## Pea15, Astrocytic phosphoprotein PEA-15 in Rattus norvegicus

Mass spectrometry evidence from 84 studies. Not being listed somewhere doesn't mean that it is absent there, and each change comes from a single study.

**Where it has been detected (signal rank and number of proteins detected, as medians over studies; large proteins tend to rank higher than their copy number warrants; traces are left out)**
* trigeminal ganglion: no. 210 of 4800 (1 study)
* spinal cord: no. 240 of 5500 (4 studies, 110 to 980)
* cerebral cortex: no. 220 of 3900 (1 study)
* cerebellar white matter: no. 360 of 4900 (1 study)
* cardiac fibroblasts: no. 290 of 2800 (1 study)
* brain: no. 320 of 3000 (8 studies, middle half 260 to 350)
* cortical neurons: no. 400 of 3300 (2 studies, 360 to 430)
* nucleus accumbens: no. 540 of 5900 (2 studies, 380 to 700)
* hippocampus: no. 460 of 4200 (10 studies, middle half 390 to 660)
* neocortex: no. 420 of 3300 (1 study)
* retina: no. 210 of 690 (1 study)
* cerebellum molecular layer: no. 620 of 5100 (1 study)
* frontal cortex: no. 670 of 5800 (2 studies, 130 to 1200)
* visual cortex: no. 400 of 1900 (1 study)
* PC12 cells: no. 580 of 3600 (3 studies, 540 to 1100)
* cardiomyocytes: no. 650 of 4000 (3 studies, 470 to 1600)
* spinal dorsal horn: no. 430 of 1700 (1 study)
* astrocytes: no. 520 of 2200 (2 studies, 150 to 880)
* C6 cells: no. 310 of 770 (1 study)
* medial amygdala: no. 770 of 4500 (1 study)
* lung: no. 830 of 5100 (3 studies, 620 to 1800)
* testis: no. 650 of 3000 (4 studies, 450 to 1200)
* bone marrow mesenchymal stromal cells: no. 1300 of 7300 (1 study)
* cochlea: no. 680 of 2000 (1 study)
* lateral septum: no. 1000 of 3800 (1 study)
* medial prefrontal cortex: no. 1200 of 4500 (1 study)
* spleen: no. 920 of 2600 (1 study)
* glomerulus: no. 1500 of 6200 (1 study)
* neurointermediate lobe of pituitary: no. 1700 of 7400 (2 studies, 1300 to 2000)
* heart: no. 1400 of 4200 (9 studies, middle half 1000 to 1500)
* ovary: no. 1000 of 2400 (1 study)
* left atrium: no. 1700 of 5600 (1 study)
* right atrium: no. 1700 of 5700 (1 study)
* kidney tubules: no. 1800 of 5900 (1 study)
* oligodendrocyte precursor cells: no. 1400 of 3400 (1 study)
* INS-1 832/13 cells: no. 1500 of 3200 (1 study)
* right ventricle: no. 2000 of 5300 (1 study)
* left ventricle: no. 2100 of 5400 (1 study)
* kidney: no. 1900 of 4000 (6 studies, 1200 to 3400)
* thymus: no. 1900 of 3800 (1 study)
* spermatids: no. 2000 of 4200 (1 study)
* heart ventricle: no. 1400 of 2100 (1 study)
* heart left ventricle: no. 1800 of 3300 (3 studies, 1200 to 2200)
* liver: no. 1900 of 3700 (4 studies, 1200 to 4900)
* Sertoli cells: no. 2200 of 4400 (1 study)
* prostate: no. 2300 of 3900 (1 study)
* spermatocytes: no. 2400 of 4300 (1 study)
* atrial cardiomyocytes: no. 2800 of 4400 (1 study)
* INS-1 cells: no. 3100 of 5000 (1 study)
* cultured neuronal cells: no. 3800 of 6300 (1 study)
* INS-1E cells: no. 4900 of 10000 (1 study)

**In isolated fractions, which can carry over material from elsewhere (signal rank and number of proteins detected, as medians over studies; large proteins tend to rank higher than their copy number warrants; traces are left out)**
* prefrontal cortex, cytosol: no. 250 of 1200 (2 studies)
* frontal cortex, synaptosomes: no. 1500 of 6700 (1 study)
* INS-1E cells, cytoplasm: no. 1700 of 6800 (1 study)

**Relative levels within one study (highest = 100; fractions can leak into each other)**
* brain 100, testis 55, lung 34, spleen 16, down to liver 3
* testis 100, lung 58, skeletal muscle 24, kidney 21
* fractions of INS-1E cells: cytoplasm 100, whole 18, membranes 1

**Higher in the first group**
* angiotumoroids of primary rat breast tumor cells co-cultured with adipose-derived microvascular fragments in low-attachment culture vs spheroids of rat adipose-derived microvascular fragments grown in low-attachment culture; angiotumoroid (tumor cells plus microvascular fragments) vs microvascular fragment spheroid: 1.5x (n=4)
* neonatal rat ventricular myocytes in culture; Tbx18 transduction vs GFP transduction: 1.3x (n=5)
* rat primary oligodendrocyte precursor cells differentiated into oligodendrocytes in culture for 72 h after siRNA electroporation; Fbxw7 siRNA knockdown vs non-targeting control siRNA: 1.8x (n=5)
* primary oligodendrocyte precursor cells from neonatal rat cortex, differentiated in culture; 6 days of differentiation vs undifferentiated: 1.9x (n=2)

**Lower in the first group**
* primary cells from DMBA-induced mammary tumours of female Wistar rats, expanded in culture; 3D spheroid culture vs 2D monolayer culture: 1.9x (n=5)

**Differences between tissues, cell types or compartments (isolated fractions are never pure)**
* Rattus norvegicus; brain vs liver: quantified only in brain (n=3)
* Rattus norvegicus; C6 glioma cells vs astrocytes: 2.3x lower (n=11)
* Rattus norvegicus; cardiac fibroblasts vs cardiomyocytes: 1.5x higher (n=3)
* femoral bone tissue of rats; defect callus with scaffold vs contralateral bone, non-diabetic rats, 21 days: 1.5x higher (n=4)
* femoral bone tissue of rats; defect callus with scaffold vs contralateral bone, diabetic rats, 21 days: 1.4x higher (n=4)
* Rattus norvegicus INS-1E cells; cytoplasm vs total lysate: 4.3x higher (n=3)
* Rattus norvegicus INS-1E cells; membrane fraction vs total lysate: 22x lower (n=3)
* Rattus norvegicus INS-1E cells; nucleus vs total lysate: quantified only in total (n=3)
* Rattus norvegicus; kidney vs lung: 2.4x lower (n=8, technical repeats)
* Rattus norvegicus; liver vs brain: 36x lower (n=8, technical repeats)
* Rattus norvegicus; lung vs kidney: 2.5x higher (n=4)
* Rattus norvegicus; testis vs liver, both fresh frozen: 23x higher (n=4)
* Rattus norvegicus; testis vs kidney: 4.9x higher (n=4)

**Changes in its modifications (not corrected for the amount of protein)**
* S116 phosphorylation (Q5U318): rat cardiac cells in an in vitro model of myocardial hypertrophy and fibrosis; myocardial hypertrophy and fibrosis model vs control: 1.9x lower (n=3)
* S116 phosphorylation (Q5U318): differentiated rat L6 myotubes; DNP vs untreated: 1.9x lower (n=4)